# psbH Photosystem II reaction center protein H, Zea mays

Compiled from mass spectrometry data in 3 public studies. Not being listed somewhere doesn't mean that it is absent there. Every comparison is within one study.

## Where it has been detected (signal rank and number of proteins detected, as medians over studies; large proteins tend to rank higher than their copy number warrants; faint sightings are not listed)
• leaf (Zea mays with Bipolaris maydis)  #23 of 680 (1 study)
• leaf  #60 of 1200 (1 study)

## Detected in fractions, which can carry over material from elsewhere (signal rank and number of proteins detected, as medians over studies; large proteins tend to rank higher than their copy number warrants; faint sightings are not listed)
• leaf, depleted of abundant proteins  #160 of 2100 (1 study)